## Ribosomal protein S5 (RPS5) in Chlorocebus sabaeus

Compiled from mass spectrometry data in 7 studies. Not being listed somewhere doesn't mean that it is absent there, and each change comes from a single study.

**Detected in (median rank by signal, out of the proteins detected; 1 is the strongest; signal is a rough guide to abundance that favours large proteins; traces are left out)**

- COS-7 cells: no. 61 of 7900 (1 study)
- Vero E6 cells: no. 210 of 5100 (2 studies, 170 to 240)
- Vero E6 cells (Chlorocebus sabaeus with Severe acute respiratory syndrome coronavirus 2): no. 240 of 2900 (6 studies, 210 to 330)